Danio rerio Fumarate hydratase, mitochondrial (fh)

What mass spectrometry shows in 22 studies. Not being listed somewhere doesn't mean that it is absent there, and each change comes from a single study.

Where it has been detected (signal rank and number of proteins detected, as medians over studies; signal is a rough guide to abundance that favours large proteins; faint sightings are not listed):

ventricle: rank 72 of 5000 (1 study)
atrium: rank 82 of 5300 (1 study)
sperm: rank 93 of 4700 (1 study)
retina: rank 65 of 1300 (1 study)
brain: rank 72 of 800 (1 study)
heart: rank 100 of 1200 (1 study)
larval trunk: rank 300 of 5700 (1 study)
heart atrium: rank 120 of 830 (1 study)
testis: rank 150 of 1100 (1 study)
liver: rank 250 of 3000 (2 studies, 230 to 270)
eye: rank 260 of 2700 (1 study)
PAC2 cells: rank 410 of 6400 (1 study)
larva: rank 450 of 3500 (2 studies, 350 to 550)
embryo: rank 500 of 3800 (3 studies, 290 to 520)
heart ventricle: rank 190 of 440 (1 study)
tectum and habenula: rank 370 of 720 (1 study)
gastrointestinal tract: rank 580 of 1700 (1 study)
endothelial cells: rank 800 of 2000 (1 study)

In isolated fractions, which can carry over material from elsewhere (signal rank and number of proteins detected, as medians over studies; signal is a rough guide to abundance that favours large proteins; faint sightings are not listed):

skeletal muscle, mitochondria: rank 76 of 1100 (1 study)
retina photoreceptors, outer segments: rank 180 of 1000 (1 study)
brain, myelin: rank 140 of 480 (1 study)